RCJMB04_2o24 (Seryl-tRNA synthetase), Gallus gallus

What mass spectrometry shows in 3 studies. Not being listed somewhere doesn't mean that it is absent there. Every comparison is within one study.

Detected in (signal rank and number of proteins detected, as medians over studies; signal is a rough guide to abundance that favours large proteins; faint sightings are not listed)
  chondrogenic micromass culture [#520 of 5900 (1 study)]
  embryonic fibroblasts [#600 of 2300 (1 study)]
  breast muscle [#800 of 1300 (1 study)]